# Voltage-gated potassium channel beta-2 subunit (RHTO_02909) in Rhodotorula toruloides

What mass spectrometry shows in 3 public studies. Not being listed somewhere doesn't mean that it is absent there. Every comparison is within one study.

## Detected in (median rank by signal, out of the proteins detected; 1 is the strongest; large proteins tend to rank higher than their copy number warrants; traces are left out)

cultured cells [rank 230 of 2800 (3 studies, 150 to 410)]

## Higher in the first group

xylose vs glucose as sole carbon source — Rhodotorula toruloides CBS 14 cells grown in batch bioreactor cultures under nitrogen limitation — 2.4-fold (n=3)
xylose vs glucose as carbon source, exponential phase — Rhodotorula toruloides CCT 7815 cells grown in batch bioreactors in chemically defined mineral medium — 3.6-fold (n=2)